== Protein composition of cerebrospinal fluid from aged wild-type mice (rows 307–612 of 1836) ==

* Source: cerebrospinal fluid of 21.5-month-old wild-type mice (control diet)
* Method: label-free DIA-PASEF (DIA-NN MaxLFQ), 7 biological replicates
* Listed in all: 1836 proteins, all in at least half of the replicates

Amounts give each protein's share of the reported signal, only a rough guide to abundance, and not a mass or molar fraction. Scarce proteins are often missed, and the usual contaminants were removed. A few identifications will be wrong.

symbol	name	abundance (%)
Gpr158	Metabotropic glycine receptor	0.044
D430041D05Rik	RIKEN cDNA D430041D05 gene	0.044
Col3a1	Collagen alpha-1(III) chain	0.043
Ache	Acetylcholinesterase	0.043
Clstn3	Calsyntenin-3	0.043
Park7	Parkinson disease protein 7 homolog	0.043
C9	Complement component C9	0.042
Ptprn	Receptor-type tyrosine-protein phosphatase-like N	0.042
Gsta4	Glutathione S-transferase A4	0.042
Tuba4a	Tubulin alpha-4A chain	0.042
Itih1	Inter-alpha-trypsin inhibitor heavy chain H1	0.042
H4c1	Histone H4	0.042
Ncam2	Neural cell adhesion molecule 2	0.042
Igfbp5	Insulin-like growth factor-binding protein 5	0.042
Olfm1	Noelin	0.042
Btd	Biotinidase	0.042
Cpn2	Carboxypeptidase N subunit 2	0.041
Arsb	Arylsulfatase B	0.041
Shisa5	Protein shisa-5	0.041
Negr1	Neuronal growth regulator 1	0.041
Epha4	Ephrin type-A receptor 4	0.041
Ddt	D-dopachrome decarboxylase	0.041
Lyz1	Lysozyme C-1	0.041
Pura	Transcriptional activator protein Pur-alpha	0.04
H2-Q10	H-2 class I histocompatibility antigen, Q10 alpha chain	0.04
Vcam1	Vascular cell adhesion protein 1	0.04
Ighv6-6	Immunoglobulin heavy variable 6-6	0.04
Ighv6-3	Immunoglobulin heavy variable 6-3	0.04
Itih5	Inter-alpha-trypsin inhibitor heavy chain H5	0.04
Nrxn2	Neurexin-2	0.04
Serpina7	Thyroxine-binding globulin	0.039
Sod2	Superoxide dismutase [Mn], mitochondrial	0.038
Igkv6-32	Immunoglobulin kappa variable 6-32	0.038
Tpm3	Tropomyosin alpha-3 chain	0.038
Pgm1	Phosphoglucomutase-1	0.037
Prdx1	Peroxiredoxin-1	0.037
Nid1	Nidogen-1	0.037
Iglc1	Immunoglobulin lambda constant 1	0.037
Ctso	Cathepsin O	0.037
Nrxn1	Neurexin-1	0.037
Dpt	Dermatopontin	0.037
Spp1	Osteopontin	0.037
Adamts3	A disintegrin-like and metallopeptidase (reprolysin type) with thrombospondin type 1 motif, 3	0.036
Ang	Angiogenin	0.036
Ivd	Isovaleryl-CoA dehydrogenase, mitochondrial	0.036
Pon1	Serum paraoxonase/arylesterase 1	0.036
Metrn	Meteorin	0.036
Gsr	Glutathione reductase, mitochondrial	0.036
Plxdc2	Plexin domain-containing protein 2	0.036
Ncan	Neurocan core protein	0.035
C5	Complement C5	0.035
Prrt2	Proline-rich transmembrane protein 2	0.035
Ywhag	14-3-3 protein gamma	0.035
Rbp1	Retinol-binding protein 1	0.035
Prdx5	Peroxiredoxin-5, mitochondrial	0.035
Galnt16	Polypeptide N-acetylgalactosaminyltransferase 16	0.035
L1cam	Neural cell adhesion molecule L1	0.034
Nutf2	Nuclear transport factor 2	0.034
Edn3	Endothelin-3	0.034
Acp1	Low molecular weight phosphotyrosine protein phosphatase	0.034
Pnoc	Prepronociceptin	0.033
Ifnar2	Interferon alpha/beta receptor 2	0.033
Calm1/Calm2/Calm3	Calmodulin-1	0.033
Ftl1	Ferritin light chain 1	0.033
Cfp	Properdin	0.033
Hspa5	Endoplasmic reticulum chaperone BiP	0.033
Igkv12-46	Immunoglobulin kappa variable 12-46	0.033
Tuba1a/Tuba1c	Tubulin alpha-1A chain	0.033
Tmem132a	Transmembrane protein 132A	0.032
Cadm1	Cell adhesion molecule 1	0.032
C1s1	Complement C1s-1 subcomponent	0.032
Ptprg	Receptor-type tyrosine-protein phosphatase gamma	0.032
Vim	Vimentin	0.032
Cspg5	Chondroitin sulfate proteoglycan 5	0.032
Megf10	Multiple epidermal growth factor-like domains protein 10	0.032
AI182371	Expressed sequence AI182371	0.031
Pygm	Glycogen phosphorylase, muscle form	0.031
C7	Complement component C7	0.031
Dbi	Acyl-CoA-binding protein	0.031
Ca1	Carbonic anhydrase 1	0.031
Ids	Iduronate 2-sulfatase	0.031
Tmsb4x	Thymosin beta-4	0.03
Fah	Fumarylacetoacetase	0.03
Man2b2	Epididymis-specific alpha-mannosidase	0.03
Ppib	Peptidyl-prolyl cis-trans isomerase B	0.03
Lamb2	Laminin subunit beta-2	0.03
Apon	Apolipoprotein N	0.03
Glo1	Lactoylglutathione lyase	0.03
Ggh	Gamma-glutamyl hydrolase	0.03
Igkv1-135	Immunoglobulin kappa variable 1-135	0.03
Adamts4	A disintegrin and metalloproteinase with thrombospondin motifs 4	0.03
Htra1	Serine protease HTRA1	0.029
Prkd1	Serine/threonine-protein kinase D1	0.029
Cycs	Cytochrome c, somatic	0.029
Lamp2	Lysosome-associated membrane glycoprotein 2	0.029
Spock3	Testican-3	0.029
Igkv6-14	Immunoglobulin kappa variable 6-14	0.029
Colec12	Collectin-12	0.029
Gns	N-acetylglucosamine-6-sulfatase	0.029
Lman2	Vesicular integral-membrane protein VIP36	0.029
Comp	Cartilage oligomeric matrix protein	0.029
Crp	C-reactive protein	0.029
Slitrk1	SLIT and NTRK-like protein 1	0.028
Ctsa	Lysosomal protective protein	0.028
Amy1	Alpha-amylase 1	0.028
Hsp90ab1	Heat shock protein HSP 90-beta	0.028
Txndc17	Thioredoxin domain-containing protein 17	0.028
C6	Complement component C6	0.028
Cd14	Monocyte differentiation antigen CD14	0.028
Rgmb	Repulsive guidance molecule B	0.028
Shisa6	Protein shisa-6	0.027
Rpl9	Large ribosomal subunit protein uL6	0.027
Psma4	Proteasome subunit alpha type-4	0.027
Cant1	Soluble calcium-activated nucleotidase 1	0.027
Dlk1	Protein delta homolog 1	0.027
Iglon5	IgLON family member 5	0.027
Dcn	Decorin	0.027
Cd5l	CD5 antigen-like	0.027
Lifr	Leukemia inhibitory factor receptor	0.027
Alcam	CD166 antigen	0.027
Ptms	Parathymosin	0.027
Atp1a2	Sodium/potassium-transporting ATPase subunit alpha-2	0.026
Minpp1	Multiple inositol polyphosphate phosphatase 1	0.026
Nicol1	NELL2-interacting cell ontogeny regulator 1	0.026
Lcn2	Neutrophil gelatinase-associated lipocalin	0.026
Sema6d	Semaphorin-6D	0.026
Prap1	Proline-rich acidic protein 1	0.026
Gda	Guanine deaminase	0.026
Aco2	Aconitate hydratase, mitochondrial	0.026
Lcat	Phosphatidylcholine-sterol acyltransferase	0.026
Igkv12-41	Immunoglobulin kappa chain variable 12-41	0.026
Ighv5-12	Immunoglobulin heavy variable 5-12	0.026
Txn	Thioredoxin	0.026
Neo1	Neogenin	0.025
Bpgm	Bisphosphoglycerate mutase	0.025
Vcp	Transitional endoplasmic reticulum ATPase	0.025
Plxnb2	Plexin-B2	0.025
Gas6	Growth arrest-specific protein 6	0.025
Fhl1	Four and a half LIM domains protein 1	0.025
Ecrg4	Augurin	0.025
Lingo1	Leucine-rich repeat and immunoglobulin-like domain-containing nogo receptor-interacting protein 1	0.025
Megf9	Multiple epidermal growth factor-like domains protein 9	0.025
Cd99l2	CD99 antigen-like protein 2	0.025
Wfikkn2	WAP, Kazal, immunoglobulin, Kunitz and NTR domain-containing protein 2	0.025
Ran	GTP-binding nuclear protein Ran	0.025
Aldh1a2	Retinal dehydrogenase 2	0.025
Ighv5-9-1	Immunoglobulin heavy variable 5-9-1	0.025
Gdi1	Rab GDP dissociation inhibitor alpha	0.024
Anxa2	Annexin A2	0.024
Lrrn1	Leucine-rich repeat neuronal protein 1	0.024
Ccn2	CCN family member 2	0.024
Asah2	Neutral ceramidase	0.024
Lbp	Lipopolysaccharide-binding protein	0.024
Pfn1	Profilin-1	0.024
Tpm1	Tropomyosin alpha-1 chain	0.024
Rac1	Ras-related C3 botulinum toxin substrate 1	0.024
Atp6ap2	Renin receptor	0.024
Mdh2	Malate dehydrogenase, mitochondrial	0.024
Serpina10	Protein Z-dependent protease inhibitor	0.024
Nme2	Nucleoside diphosphate kinase B	0.024
Oat	Ornithine aminotransferase, mitochondrial	0.024
Islr	Immunoglobulin superfamily containing leucine-rich repeat protein	0.024
Klk6	Kallikrein-related-peptidase 6	0.024
A1bg	Alpha-1B-glycoprotein	0.024
Acyp2	Acylphosphatase-2	0.024
Sh3bgrl3	SH3 domain-binding glutamic acid-rich-like protein 3	0.023
Rtn4rl1	Reticulon-4 receptor-like 1	0.023
Uchl1	Ubiquitin carboxyl-terminal hydrolase isozyme L1	0.023
H3-5/H3c1/H3c2/…	Histone H3.3C	0.023
Lamc1	Laminin subunit gamma-1	0.023
C1ra	Complement C1r-A subcomponent	0.023
Cadm2	Cell adhesion molecule 2	0.023
Serpina3m	Serine protease inhibitor A3M	0.022
Cndp2	Cytosolic non-specific dipeptidase	0.022
Nedd8	Ubiquitin-like protein NEDD8	0.022
Cadm3	Cell adhesion molecule 3	0.022
Mmp2	72 kDa type IV collagenase	0.022
Ptma	Prothymosin alpha	0.022
Cd44	CD44 antigen	0.022
Susd5	Sushi domain-containing 5	0.022
Psma1	Proteasome subunit alpha type-1	0.022
Pla2g15	Lysosomal phospholipase A and acyltransferase	0.022
C1qtnf5	Complement C1q tumor necrosis factor-related protein 5	0.022
Iglc2	Ig lambda-2 chain C region	0.022
Ahnak	AHNAK nucleoprotein (desmoyokin)	0.022
Tpm4	Tropomyosin alpha-4 chain	0.022
Rnaset2a/Rnaset2b	Ribonuclease T2-A	0.022
Cdh5	Cadherin-5	0.022
Cfhr2	Complement factor H-related 2	0.022
Sumo2	Small ubiquitin-related modifier 2	0.022
Egfr	Epidermal growth factor receptor	0.021
Dlst	Dihydrolipoyllysine-residue succinyltransferase component of 2-oxoglutarate dehydrogenase complex, mitochondrial	0.021
Pomgnt1	Protein O-linked-mannose beta-1,2-N-acetylglucosaminyltransferase 1	0.021
Serpinb6	Serpin B6	0.021
Plod1	Procollagen-lysine,2-oxoglutarate 5-dioxygenase 1	0.021
Esd	S-formylglutathione hydrolase	0.021
Hexa	Beta-hexosaminidase subunit alpha	0.021
Abhd14b	Putative protein-lysine deacylase ABHD14B	0.021
Jup	Junction plakoglobin	0.021
Hspb1	Heat shock protein beta-1	0.021
Mrc2	C-type mannose receptor 2	0.021
Cd200	OX-2 membrane glycoprotein	0.021
Mia	Melanoma-derived growth regulatory protein	0.021
Apcs	Serum amyloid P-component	0.021
Eef1a2	Elongation factor 1-alpha 2	0.021
Pi16	Peptidase inhibitor 16	0.02
Thbs4	Thrombospondin-4	0.02
Ret	Proto-oncogene tyrosine-protein kinase receptor Ret	0.02
Hcrt	Hypocretin neuropeptide precursor	0.02
Ywhae	14-3-3 protein epsilon	0.02
Acan	Aggrecan core protein	0.02
Vstm2b	V-set and transmembrane domain-containing protein 2B	0.02
Avp	Vasopressin-neurophysin 2-copeptin	0.02
Xxylt1	Xyloside xylosyltransferase 1	0.02
P4hb	Protein disulfide-isomerase	0.02
Ech1	Delta(3,5)-Delta(2,4)-dienoyl-CoA isomerase, mitochondrial	0.02
Dag1	Dystroglycan 1	0.02
Cntn4	Contactin-4	0.02
Pdyn	Proenkephalin-B	0.02
Ganab	Neutral alpha-glucosidase AB	0.02
Trem2	Triggering receptor expressed on myeloid cells 2	0.02
Psma7	Proteasome subunit alpha type-7	0.019
C8b	Complement component C8 beta chain	0.019
Tubb4b/Tubb5/Tubb2a/…	Tubulin beta-4B chain	0.019
Mydgf	Myeloid-derived growth factor	0.019
Fgfr3	Fibroblast growth factor receptor 3	0.019
Akr1a1	Aldo-keto reductase family 1 member A1	0.019
Tjp2	Tight junction protein 2	0.019
Nlgn4l	Neuroligin 4-like	0.019
Vip	VIP peptides	0.019
Pcdh1	Protocadherin 1	0.019
Mgat2	Alpha-1,6-mannosyl-glycoprotein 2-beta-N-acetylglucosaminyltransferase	0.019
Eef2	Elongation factor 2	0.019
Cntnap4	Contactin-associated protein-like 4	0.019
Igkv13-84	Immunoglobulin kappa chain variable 13-84	0.019
Armh4	Armadillo-like helical domain-containing protein 4	0.019
Coch	Cochlin	0.019
Eppk1/Plec	Epiplakin	0.019
Ighv14-2	Immunoglobulin heavy variable 14-2	0.019
Cdh1	Cadherin-1	0.019
Gdf11	Growth/differentiation factor 11	0.019
Sgce	Epsilon-sarcoglycan	0.019
Gaa	Lysosomal alpha-glucosidase	0.019
Aldh7a1	Alpha-aminoadipic semialdehyde dehydrogenase	0.018
Galns	N-acetylgalactosamine-6-sulfatase	0.018
Ptprd	Receptor-type tyrosine-protein phosphatase delta	0.018
Qpct	Glutaminyl-peptide cyclotransferase	0.018
Fam20c	Extracellular serine/threonine protein kinase FAM20C	0.018
Igkv2-137	Immunoglobulin kappa chain variable 2-137	0.018
Hnrnpc	Heterogeneous nuclear ribonucleoproteins C1/C2	0.018
Ly86	Lymphocyte antigen 86	0.018
Oaf	Out at first protein homolog	0.018
Prkcsh	Glucosidase 2 subunit beta	0.018
Igkv8-24	Immunoglobulin kappa chain variable 8-24	0.018
Vwc2	Brorin	0.018
Saa4	Serum amyloid A-4 protein	0.018
Hsp90b1	Endoplasmin	0.018
Tubb5	Tubulin beta-5 chain	0.018
Arg1	Arginase-1	0.018
Acyp1	Acylphosphatase-1	0.018
Tgoln1	Trans-Golgi network integral membrane protein 1	0.018
Fuca1	Tissue alpha-L-fucosidase	0.017
Tgfbr3	Transforming growth factor beta receptor type 3	0.017
F10	Coagulation factor X	0.017
Prelp	Prolargin	0.017
S100a6	Protein S100-A6	0.017
Ltbp3	Latent-transforming growth factor beta-binding protein 3	0.017
Naxe	NAD(P)H-hydrate epimerase	0.017
Ighv7-3	Immunoglobulin heavy variable 7-3	0.017
Pdia3	Protein disulfide-isomerase A3	0.017
Fscn1	Fascin	0.017
Blvrb	Flavin reductase (NADPH)	0.017
Tppp3	Tubulin polymerization-promoting protein family member 3	0.017
Gfap	Glial fibrillary acidic protein	0.017
Tkt	Transketolase	0.017
C8g	Complement component C8 gamma chain	0.017
Gstm2	Glutathione S-transferase Mu 2	0.017
Cfl1	Cofilin-1	0.017
Olfml3	Olfactomedin-like protein 3	0.017
Pgp	Glycerol-3-phosphate phosphatase	0.017
Cpn1	Carboxypeptidase N catalytic chain	0.016
Nxph1	Neurexophilin-1	0.016
Ahcy	Adenosylhomocysteinase	0.016
Ctsc	Dipeptidyl peptidase 1	0.016
Mup20	Major urinary protein 20	0.016
Fcn1	Ficolin-1	0.016
Pgam1	Phosphoglycerate mutase 1	0.016
Dld	Dihydrolipoyl dehydrogenase, mitochondrial	0.016
Fabp5	Fatty acid-binding protein 5	0.016
Oxt	Oxytocin-neurophysin 1	0.016
Lrrc4b	Leucine-rich repeat-containing protein 4B	0.016
Inafm2	InaF motif-containing 2	0.016
Ctbs	Di-N-acetylchitobiase	0.016
Serpine2	Glia-derived nexin	0.016
Ccl6	C-C motif chemokine 6	0.016
Ass1	Argininosuccinate synthase	0.016
Celsr2	Cadherin EGF LAG seven-pass G-type receptor 2	0.016
Phpt1	14 kDa phosphohistidine phosphatase	0.016
Sema6a	Semaphorin-6A	0.015
Pnp	Purine nucleoside phosphorylase	0.015
Man1a2	Mannosyl-oligosaccharide 1,2-alpha-mannosidase IB	0.015
Sh3bgrl	Adapter Sh3bgrl	0.015
Gstp1	Glutathione S-transferase P 1	0.015
Syn1	Synapsin-1	0.015
Psmb6	Proteasome subunit beta type-6	0.015
Igsf1	Immunoglobulin superfamily member 1	0.015